Title: TRAPPC1 Trafficking protein particle complex subunit 1 in Bos taurus

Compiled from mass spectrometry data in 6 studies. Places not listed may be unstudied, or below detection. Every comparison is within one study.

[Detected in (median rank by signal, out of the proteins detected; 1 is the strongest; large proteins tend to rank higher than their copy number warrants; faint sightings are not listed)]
sperm — no. 740 of 2500 (1 study)
submandibular gland — no. 1400 of 3100 (1 study)
soft palate epithelial cells (Bos taurus with Foot-and-mouth disease virus) — no. 1600 of 2400 (1 study)
kidney — no. 2700 of 5200 (1 study)
granulosa cells — no. 2800 of 4100 (1 study)

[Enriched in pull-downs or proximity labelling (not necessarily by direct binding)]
immunoprecipitates from bovine testis | anti-alpha4s pull-down vs OX8 control antibody pull-down | 19× (n=4)